# Staphylococcus aureus rho, Transcription termination factor Rho [Q2FWD7]

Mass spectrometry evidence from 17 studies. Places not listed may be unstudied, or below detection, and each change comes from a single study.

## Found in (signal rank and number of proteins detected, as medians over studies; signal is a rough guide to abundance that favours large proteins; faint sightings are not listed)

cultured cells	rank 360 of 1400 (15 studies, middle half 300 to 530)

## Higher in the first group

sorafenib (1.5 µM) vs DMSO — culture supernatant of Staphylococcus aureus NCTC 8325 cells — 2.6× (n=4)
Stk1 (pknB) disruption vs control sdrE disruption — Staphylococcus aureus USA300 JE2 transposon mutants grown overnight in Todd Hewitt broth — 1.9× (n=4)
monensin-resistant mutant 2 vs susceptible parent strain — Staphylococcus aureus USA300 JE2 strains grown in Mueller-Hinton broth — 1.5× (n=2)
monensin-resistant mutant 4 vs susceptible parent strain — Staphylococcus aureus USA300 JE2 strains grown in Mueller-Hinton broth — 1.5× (n=2)

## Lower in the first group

crizotinib (0.5x MIC, 2 h) vs untreated — S. aureus Newman cultured in TSB — 1.6× (n=3)
16 h vs 3 h of growth — cells of Staphylococcus aureus USA300 LAC grown in TSB — 1.9× (n=4)